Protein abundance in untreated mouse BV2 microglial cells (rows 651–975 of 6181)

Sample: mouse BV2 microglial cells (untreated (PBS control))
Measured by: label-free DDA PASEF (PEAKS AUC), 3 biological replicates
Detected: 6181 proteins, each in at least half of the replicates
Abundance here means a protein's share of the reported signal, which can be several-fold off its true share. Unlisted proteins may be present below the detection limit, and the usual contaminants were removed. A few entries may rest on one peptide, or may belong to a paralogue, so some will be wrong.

rank,symbol,protein,abundance (%)
651,Snx2,Sorting nexin-2,0.034
652,Plcg2,"1-phosphatidylinositol 4,5-bisphosphate phosphodiesterase gamma-2",0.034
653,Rpl38,Large ribosomal subunit protein eL38,0.034
654,Snrnp200,U5 small nuclear ribonucleoprotein 200 kDa helicase,0.034
655,Nrdc,Nardilysin,0.034
656,Pum3,Pumilio homolog 3,0.034
657,Mrto4,mRNA turnover protein 4 homolog,0.034
658,Rpl7l1,Large ribosomal subunit protein uL30-like 1,0.034
659,Snrpa,U1 small nuclear ribonucleoprotein A,0.034
660,Larp1,La-related protein 1,0.034
661,Hk2,Hexokinase-2,0.034
662,Ruvbl2,RuvB-like 2,0.034
663,Rab11a,Ras-related protein Rab-11A,0.034
664,Lrpap1,Alpha-2-macroglobulin receptor-associated protein,0.034
665,Utp15,U3 small nucleolar RNA-associated protein 15 homolog,0.034
666,Ran,GTP-binding nuclear protein Ran,0.034
667,Serf2,Small EDRK-rich factor 2,0.034
668,Tomm70,Mitochondrial import receptor subunit TOM70,0.033
669,Mat1a,S-adenosylmethionine synthase isoform type-1,0.033
670,Trnt1,"CCA tRNA nucleotidyltransferase 1, mitochondrial",0.033
671,Bin2,Bridging integrator 2,0.033
672,Rpn2,Dolichyl-diphosphooligosaccharide--protein glycosyltransferase subunit 2,0.033
673,Prpf40a,Pre-mRNA-processing factor 40 homolog A,0.033
674,Uqcrfs1,"Cytochrome b-c1 complex subunit Rieske, mitochondrial",0.033
675,Hnrnpd,Heterogeneous nuclear ribonucleoprotein D0,0.033
676,Nup214,Nuclear pore complex protein Nup214,0.033
677,Hm13,Signal peptide peptidase,0.033
678,Lrrc47,Leucine-rich repeat-containing protein 47,0.033
679,Lrrc59,Leucine-rich repeat-containing protein 59,0.033
680,Ilf2,Interleukin enhancer-binding factor 2,0.033
681,Ythdf1,YTH domain-containing family protein 1,0.033
682,Puf60,Poly(U)-binding-splicing factor PUF60,0.033
683,Nup35,Nucleoporin NUP35,0.033
684,Snx3,Sorting nexin-3,0.033
685,Aif1,Allograft inflammatory factor 1,0.033
686,Uqcrc2,"Cytochrome b-c1 complex subunit 2, mitochondrial",0.033
687,Fyb1,FYN-binding protein 1,0.033
688,Clta,Clathrin light chain A,0.033
689,Ranbp3,Ran-binding protein 3,0.033
690,Ggps1,Geranylgeranyl pyrophosphate synthase,0.032
691,Raly,RNA-binding protein Raly,0.032
692,Eif1,Eukaryotic translation initiation factor 1,0.032
693,Man2a1,Alpha-mannosidase 2,0.032
694,Sfn,14-3-3 protein sigma,0.032
695,Rab14,Ras-related protein Rab-14,0.032
696,Psmd3,26S proteasome non-ATPase regulatory subunit 3,0.032
697,Rpl36,Large ribosomal subunit protein eL36,0.032
698,Psmg1,Proteasome assembly chaperone 1,0.032
699,Rrbp1,Ribosome-binding protein 1,0.032
700,Rps17,Small ribosomal subunit protein eS17,0.032
701,Nap1l4,Nucleosome assembly protein 1-like 4,0.032
702,Sugt1,Protein SGT1 homolog,0.032
703,Sacs,Sacsin,0.032
704,Bop1,Ribosome biogenesis protein BOP1,0.032
705,Ube2i,SUMO-conjugating enzyme UBC9,0.032
706,Grpel1,"GrpE protein homolog 1, mitochondrial",0.032
707,Tln1,Talin-1,0.032
708,Naa10,N-alpha-acetyltransferase 10,0.032
709,Xrn1,5'-3' exoribonuclease 1,0.032
710,Ddx42,ATP-dependent RNA helicase DDX42,0.032
711,Hk3,Hexokinase-3,0.032
712,Tpm4,Tropomyosin alpha-4 chain,0.032
713,Bcat1,"Branched-chain-amino-acid aminotransferase, cytosolic",0.032
714,Uso1,General vesicular transport factor p115,0.032
715,Eif3g,Eukaryotic translation initiation factor 3 subunit G,0.032
716,Ncf2,Neutrophil cytosol factor 2,0.031
717,Rcc1,Regulator of chromosome condensation,0.031
718,Chd4,Chromodomain-helicase-DNA-binding protein 4,0.031
719,Ctsa,Lysosomal protective protein,0.031
720,Dis3,Exosome complex exonuclease RRP44,0.031
721,Eif2b2,Translation initiation factor eIF2B subunit beta,0.031
722,Ebna1bp2,Probable rRNA-processing protein EBP2,0.031
723,Upf1,Regulator of nonsense transcripts 1,0.031
724,Dlst,"Dihydrolipoyllysine-residue succinyltransferase component of 2-oxoglutarate dehydrogenase complex, mitochondrial",0.031
725,Bid,BH3-interacting domain death agonist,0.031
726,Ube2n,Ubiquitin-conjugating enzyme E2 N,0.031
727,Ttn,Titin,0.031
728,Ptpa,Serine/threonine-protein phosphatase 2A activator,0.031
729,Mcm7,DNA replication licensing factor MCM7,0.031
730,Eif4h,Eukaryotic translation initiation factor 4H,0.031
731,Txnrd1,"Thioredoxin reductase 1, cytoplasmic",0.031
732,Mki67,Proliferation marker protein Ki-67,0.031
733,Snrpd1,Small nuclear ribonucleoprotein Sm D1,0.031
734,Pds5b,Sister chromatid cohesion protein PDS5 homolog B,0.031
735,Otub1,Ubiquitin thioesterase OTUB1,0.031
736,Rab35,Ras-related protein Rab-35,0.031
737,Blvra,Biliverdin reductase A,0.031
738,Rps27l,Small ribosomal subunit protein eS27-like,0.031
739,Luc7l3,Luc7-like protein 3,0.031
740,Dkc1,H/ACA ribonucleoprotein complex subunit DKC1,0.031
741,Nucks1,Nuclear ubiquitous casein and cyclin-dependent kinase substrate 1,0.03
742,Nip7,60S ribosome subunit biogenesis protein NIP7 homolog,0.03
743,Bzw1,eIF5-mimic protein 2,0.03
744,Isyna1,Inositol-3-phosphate synthase 1,0.03
745,Pdcd6ip,Programmed cell death 6-interacting protein,0.03
746,Bub3,Mitotic checkpoint protein BUB3,0.03
747,Lman1,Protein ERGIC-53,0.03
748,Fen1,Flap endonuclease 1,0.03
749,Pitrm1,"Presequence protease, mitochondrial",0.03
750,Efhd2,EF-hand domain-containing protein D2,0.03
751,Macroh2a1,Core histone macro-H2A.1,0.03
752,Abcf1,ATP-binding cassette sub-family F member 1,0.03
753,Elavl1,ELAV-like protein 1,0.03
754,Sqstm1,Sequestosome-1,0.03
755,Copa,Coatomer subunit alpha,0.03
756,Xpot,Exportin-T,0.03
757,Mrpl45,Large ribosomal subunit protein mL45,0.03
758,H1-5,Histone H1.5,0.03
759,Ckap4,Cytoskeleton-associated protein 4,0.03
760,Psip1,PC4 and SFRS1-interacting protein,0.03
761,Itgb1,Integrin beta-1,0.029
762,Dync1i2,Cytoplasmic dynein 1 intermediate chain 2,0.029
763,Hmga2,High mobility group protein HMGI-C,0.029
764,Tagln3,Transgelin-3,0.029
765,Rab1b,Ras-related protein Rab-1B,0.029
766,Acly,ATP-citrate synthase,0.029
767,Cers2,Ceramide synthase 2,0.029
768,Rrp12,RRP12-like protein,0.029
769,Actr3b,Actin-related protein 3B,0.029
770,Cluh,Clustered mitochondria protein homolog,0.029
771,Rbm28,RNA-binding protein 28,0.029
772,Pin1,Peptidyl-prolyl cis-trans isomerase NIMA-interacting 1,0.029
773,Smap1,Stromal membrane-associated protein 1,0.029
774,Ogdh,2-oxoglutarate dehydrogenase complex component E1,0.029
775,Eif4a3,Eukaryotic initiation factor 4A-III,0.029
776,Uba2,SUMO-activating enzyme subunit 2,0.029
777,Smc3,Structural maintenance of chromosomes protein 3,0.029
778,Vps13a,Intermembrane lipid transfer protein VPS13A,0.029
779,Tra2b,Transformer-2 protein homolog beta,0.029
780,Sec23b,Protein transport protein Sec23B,0.029
781,Rrm1,Ribonucleoside-diphosphate reductase large subunit,0.029
782,Cope,Coatomer subunit epsilon,0.029
783,Polr1b,DNA-directed RNA polymerase I subunit RPA2,0.029
784,Naa11,N-alpha-acetyltransferase 11,0.028
785,Esd,S-formylglutathione hydrolase,0.028
786,Tram1,Translocating chain-associated membrane protein 1,0.028
787,Limd2,LIM domain-containing protein 2,0.028
788,Tmem214,Transmembrane protein 214,0.028
789,Psmc5,26S proteasome regulatory subunit 8,0.028
790,Psmd12,26S proteasome non-ATPase regulatory subunit 12,0.028
791,Hdac2,Histone deacetylase 2,0.028
792,Abcf2,ATP-binding cassette sub-family F member 2,0.028
793,Prmt1,Protein arginine N-methyltransferase 1,0.028
794,Ppp2r2a,Serine/threonine-protein phosphatase 2A 55 kDa regulatory subunit B alpha isoform,0.028
795,Bzw2,,0.028
796,Cand1,Cullin-associated NEDD8-dissociated protein 1,0.028
797,Znf207,BUB3-interacting and GLEBS motif-containing protein ZNF207,0.028
798,Cbx5,Chromobox protein homolog 5,0.028
799,Map2k2,Dual specificity mitogen-activated protein kinase kinase 2,0.028
800,Suclg1,"Succinate--CoA ligase [ADP/GDP-forming] subunit alpha, mitochondrial",0.028
801,Ogfr,Opioid growth factor receptor,0.028
802,Tpm3,Tropomyosin alpha-3 chain,0.028
803,Bin1,Myc box-dependent-interacting protein 1,0.028
804,Ddx24,ATP-dependent RNA helicase DDX24,0.028
805,Dop1b,Protein DOP1B,0.028
806,Bag2,BAG family molecular chaperone regulator 2,0.028
807,Ddx20,Probable ATP-dependent RNA helicase DDX20,0.028
808,Erp29,Endoplasmic reticulum resident protein 29,0.028
809,Tubb6,Tubulin beta-6 chain,0.028
810,Acat1,"Acetyl-CoA acetyltransferase, mitochondrial",0.027
811,Ndufa8,NADH dehydrogenase [ubiquinone] 1 alpha subcomplex subunit 8,0.027
812,Slc16a3,Monocarboxylate transporter 4,0.027
813,Nploc4,Nuclear protein localization protein 4 homolog,0.027
814,Pelp1,"Proline-, glutamic acid- and leucine-rich protein 1",0.027
815,Bsg,Basigin,0.027
816,Rpl31,Large ribosomal subunit protein eL31,0.027
817,Prdx2,Peroxiredoxin-2,0.027
818,Fam98b,Protein FAM98B,0.027
819,Impdh1,Inosine-5'-monophosphate dehydrogenase 1,0.027
820,Ssrp1,FACT complex subunit SSRP1,0.027
821,Plod1,"Procollagen-lysine,2-oxoglutarate 5-dioxygenase 1",0.027
822,Sdhc,"Succinate dehydrogenase cytochrome b560 subunit, mitochondrial",0.027
823,Xrn2,5'-3' exoribonuclease 2,0.027
824,Clns1a,Methylosome subunit pICln,0.027
825,Pgls,6-phosphogluconolactonase,0.027
826,Rrp7a,Ribosomal RNA-processing protein 7 homolog A,0.027
827,Lrpprc,"Leucine-rich PPR motif-containing protein, mitochondrial",0.027
828,Bcap29,B-cell receptor-associated protein 29,0.027
829,Tpx2,Targeting protein for Xklp2,0.027
830,Cops3,COP9 signalosome complex subunit 3,0.027
831,Ctps1,CTP synthase 1,0.027
832,Vrk1,Serine/threonine-protein kinase VRK1,0.027
833,Cox5b,"Cytochrome c oxidase subunit 5B, mitochondrial",0.027
834,Psma2,Proteasome subunit alpha type-2,0.027
835,Ncoa5,Nuclear receptor coactivator 5,0.027
836,Seh1l,Nucleoporin SEH1,0.027
837,Rbbp4,Histone-binding protein RBBP4,0.027
838,Nop56,Nucleolar protein 56,0.027
839,Psmd14,26S proteasome non-ATPase regulatory subunit 14,0.026
840,Arpc5,Actin-related protein 2/3 complex subunit 5,0.026
841,Atxn2l,Ataxin-2-like protein,0.026
842,Kif5b,Kinesin-1 heavy chain,0.026
843,Hat1,Histone acetyltransferase type B catalytic subunit,0.026
844,Mtco2,Cytochrome c oxidase subunit 2,0.026
845,Pcna,Proliferating cell nuclear antigen,0.026
846,Ppp4r2,Serine/threonine-protein phosphatase 4 regulatory subunit 2,0.026
847,Ythdf2,YTH domain-containing family protein 2,0.026
848,Renbp,N-acylglucosamine 2-epimerase,0.026
849,Hnrnpul2,Heterogeneous nuclear ribonucleoprotein U-like protein 2,0.026
850,Klk1b24,Kallikrein 1-related peptidase b24,0.026
851,Mtrex,Exosome RNA helicase MTR4,0.026
852,Ilf3,Interleukin enhancer-binding factor 3,0.026
853,Acaa2,"3-ketoacyl-CoA thiolase, mitochondrial",0.026
854,Zmpste24,CAAX prenyl protease 1 homolog,0.026
855,Gnl3,Guanine nucleotide-binding protein-like 3,0.026
856,Sar1b,Small COPII coat GTPase SAR1B,0.026
857,Rpl37a,Large ribosomal subunit protein eL43,0.026
858,Igf2bp3,Insulin-like growth factor 2 mRNA-binding protein 3,0.026
859,Sde2,Splicing regulator SDE2,0.026
860,Kpna3,Importin subunit alpha-4,0.026
861,Hexim1,Protein HEXIM1,0.026
862,Oxct1,"Succinyl-CoA:3-ketoacid coenzyme A transferase 1, mitochondrial",0.026
863,Rpl37,Large ribosomal subunit protein eL37,0.026
864,Txndc17,Thioredoxin domain-containing protein 17,0.026
865,Atp6v1c1,V-type proton ATPase subunit C 1,0.026
866,Cdkn2a,,0.026
867,Pdcd11,Protein RRP5 homolog,0.026
868,Smchd1,Structural maintenance of chromosomes flexible hinge domain-containing protein 1,0.026
869,Denr,Density-regulated protein,0.025
870,Pdap1,28 kDa heat- and acid-stable phosphoprotein,0.025
871,Aldh2,"Aldehyde dehydrogenase, mitochondrial",0.025
872,Tmod3,Tropomodulin-3,0.025
873,Aldh18a1,Delta-1-pyrroline-5-carboxylate synthase,0.025
874,Ubqln4,Ubiquilin-4,0.025
875,Lrrfip1,Leucine-rich repeat flightless-interacting protein 1,0.025
876,Scamp3,Secretory carrier-associated membrane protein 3,0.025
877,Niban2,Protein Niban 2,0.025
878,Mfrp,Membrane frizzled-related protein,0.025
879,Drg1,Developmentally-regulated GTP-binding protein 1,0.025
880,Ddx56,Probable ATP-dependent RNA helicase DDX56,0.025
881,Dnajb4,DnaJ homolog subfamily B member 4,0.025
882,Map2k1,Dual specificity mitogen-activated protein kinase kinase 1,0.025
883,Cep162,Centrosomal protein of 162 kDa,0.025
884,Drg2,Developmentally-regulated GTP-binding protein 2,0.025
885,Usp5,Ubiquitin carboxyl-terminal hydrolase 5,0.025
886,Eif4g2,Eukaryotic translation initiation factor 4 gamma 2,0.025
887,Ppib,Peptidyl-prolyl cis-trans isomerase B,0.025
888,Sub1,Activated RNA polymerase II transcriptional coactivator p15,0.025
889,Gtf2f1,General transcription factor IIF subunit 1,0.025
890,Birc6,Dual E2 ubiquitin-conjugating enzyme/E3 ubiquitin-protein ligase BIRC6,0.025
891,Mta2,Metastasis-associated protein MTA2,0.025
892,Polr2b,DNA-directed RNA polymerase II subunit RPB2,0.025
893,Lrguk,Leucine-rich repeat and guanylate kinase domain-containing protein,0.025
894,Glod4,Glyoxalase domain-containing protein 4,0.025
895,Gon4l,GON-4-like protein,0.025
896,Ppp1r7,Protein phosphatase 1 regulatory subunit 7,0.025
897,Ifrd1,Interferon-related developmental regulator 1,0.025
898,Etfa,"Electron transfer flavoprotein subunit alpha, mitochondrial",0.025
899,Prkcsh,Glucosidase 2 subunit beta,0.025
900,Dcps,m7GpppX diphosphatase,0.025
901,Ubxn1,UBX domain-containing protein 1,0.025
902,Sgo1,Shugoshin 1,0.024
903,Purb,Transcriptional regulator protein Pur-beta,0.024
904,Ubtf,Nucleolar transcription factor 1,0.024
905,Nup54,Nuclear pore complex protein Nup54,0.024
906,Uck2,Uridine-cytidine kinase 2,0.024
907,Ptpn18,Tyrosine-protein phosphatase non-receptor type 18,0.024
908,Rab10,Ras-related protein Rab-10,0.024
909,Fam50a,Protein FAM50A,0.024
910,Serpinb1a,Leukocyte elastase inhibitor A,0.024
911,Nup50,Nuclear pore complex protein Nup50,0.024
912,Prdx5,"Peroxiredoxin-5, mitochondrial",0.024
913,Atp5mg,"ATP synthase F(0) complex subunit g, mitochondrial",0.024
914,Chmp4b,Charged multivesicular body protein 4b,0.024
915,Ttll12,Tubulin--tyrosine ligase-like protein 12,0.024
916,Pspc1,Paraspeckle component 1,0.024
917,Pdxk,Pyridoxal kinase,0.024
918,Nup133,Nuclear pore complex protein Nup133,0.024
919,Ccar1,Cell division cycle and apoptosis regulator protein 1,0.024
920,Sfxn1,Sideroflexin-1,0.024
921,Tsc1,Hamartin,0.024
922,Gnl2,Nucleolar GTP-binding protein 2,0.024
923,Sf3a3,Splicing factor 3A subunit 3,0.024
924,Hypk,Huntingtin-interacting protein K,0.024
925,Eurl,Protein EURL homolog,0.024
926,Ddb1,DNA damage-binding protein 1,0.024
927,Wdr5,WD repeat-containing protein 5,0.024
928,Cyb5a,Cytochrome b5,0.024
929,Eif3e,Eukaryotic translation initiation factor 3 subunit E,0.023
930,Txlna,Alpha-taxilin,0.023
931,Nup155,Nuclear pore complex protein Nup155,0.023
932,Slk,STE20-like serine/threonine-protein kinase,0.023
933,Nmt1,Glycylpeptide N-tetradecanoyltransferase 1,0.023
934,Polr2e,"DNA-directed RNA polymerases I, II, and III subunit RPABC1",0.023
935,Ptms,Parathymosin,0.023
936,Ptprc,Receptor-type tyrosine-protein phosphatase C,0.023
937,Psmb8,Proteasome subunit beta type-8,0.023
938,Poldip3,Polymerase delta-interacting protein 3,0.023
939,Srprb,Signal recognition particle receptor subunit beta,0.023
940,Adk,Adenosine kinase,0.023
941,Hcfc1,Host cell factor 1,0.023
942,Picalm,Phosphatidylinositol-binding clathrin assembly protein,0.023
943,Srsf10,Serine/arginine-rich splicing factor 10,0.023
944,Nop9,Nucleolar protein 9,0.023
945,Anxa3,Annexin A3,0.023
946,Tsn,Translin,0.023
947,Cmpk1,UMP-CMP kinase,0.023
948,Eef1a2,Elongation factor 1-alpha 2,0.023
949,Eif1b,Eukaryotic translation initiation factor 1b,0.023
950,Supt5h,Transcription elongation factor SPT5,0.023
951,Nomo1,BOS complex subunit NOMO1,0.023
952,Atp1b3,Sodium/potassium-transporting ATPase subunit beta-3,0.023
953,Ppp2r1b,Serine/threonine-protein phosphatase 2A 65 kDa regulatory subunit A beta isoform,0.023
954,Nup93,Nuclear pore complex protein Nup93,0.023
955,Jarid2,Protein Jumonji,0.023
956,Qdpr,Dihydropteridine reductase,0.022
957,Snx1,Sorting nexin-1,0.022
958,Chtop,Chromatin target of PRMT1 protein,0.022
959,Ywhah,14-3-3 protein eta,0.022
960,Csnk2a2,Casein kinase II subunit alpha',0.022
961,Lig1,DNA ligase 1,0.022
962,Trmt112,Multifunctional methyltransferase subunit TRM112-like protein,0.022
963,Ugp2,UTP--glucose-1-phosphate uridylyltransferase,0.022
964,Ctsl,Procathepsin L,0.022
965,Hmgn5,High mobility group nucleosome-binding domain-containing protein 5,0.022
966,Anxa1,Annexin A1,0.022
967,Spp1,Osteopontin,0.022
968,Cat,Catalase,0.022
969,Iars2,"Isoleucine--tRNA ligase, mitochondrial",0.022
970,Nat10,RNA cytidine acetyltransferase,0.022
971,Twf1,Twinfilin-1,0.022
972,Timm17a,Mitochondrial import inner membrane translocase subunit Tim17-A,0.022
973,Gatad2b,Transcriptional repressor p66-beta,0.022
974,Cdc5l,Cell division cycle 5-like protein,0.022
975,Csde1,Cold shock domain-containing protein E1,0.022